SH3BGRL2 (SH3 domain-binding glutamic acid-rich-like protein) in Macaca fascicularis

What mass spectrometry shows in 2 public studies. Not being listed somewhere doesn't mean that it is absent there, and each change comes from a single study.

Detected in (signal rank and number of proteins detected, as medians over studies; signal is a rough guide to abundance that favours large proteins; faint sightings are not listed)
* spinal cord — no. 1700 of 5200 (1 study)
* cerebral cortex — no. 1800 of 5300 (1 study)

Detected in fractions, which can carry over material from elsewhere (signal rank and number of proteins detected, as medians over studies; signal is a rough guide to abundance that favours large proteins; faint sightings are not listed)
* cerebral cortex, synaptosomes — no. 780 of 7900 (1 study)